## yrbL – Uncharacterized protein YrbL in Escherichia coli

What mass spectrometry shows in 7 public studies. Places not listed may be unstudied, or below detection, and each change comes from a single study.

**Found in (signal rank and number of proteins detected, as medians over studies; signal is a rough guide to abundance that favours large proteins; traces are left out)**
cultured cells	rank 1300 of 2300 (2 studies, 830 to 1700)
biofilm	rank 1700 of 2500 (1 study)

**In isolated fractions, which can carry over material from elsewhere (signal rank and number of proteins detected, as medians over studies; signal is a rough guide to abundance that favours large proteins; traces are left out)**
cultured cells, membrane vesicles, gradient fraction 3	rank 450 of 1600 (1 study)
cultured cells, membrane vesicles, gradient fraction 4	rank 550 of 2000 (1 study)

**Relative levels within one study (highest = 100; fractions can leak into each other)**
fractions of cultured cells: membrane vesicles, gradient fraction 3 100, membrane vesicles, gradient fraction 4 96, membrane vesicles, gradient fraction 2 80, membrane vesicles, gradient fraction 5 72, down to membrane vesicles 24

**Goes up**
90 min outgrowth vs stationary phase (0 min) — Escherichia coli K-12 cells growing in LB — 13-fold (n=2)
nitroxoline-resistant mutant M1 vs wild type — Escherichia coli ATCC 25922 grown to early stationary phase in Mueller-Hinton broth — 2.9-fold (n=4)
tolC ybjP double deletion vs wild type, exponential phase — Escherichia coli BW25113 cells grown in Mueller Hinton broth, exponential phase — 2.8-fold (n=3)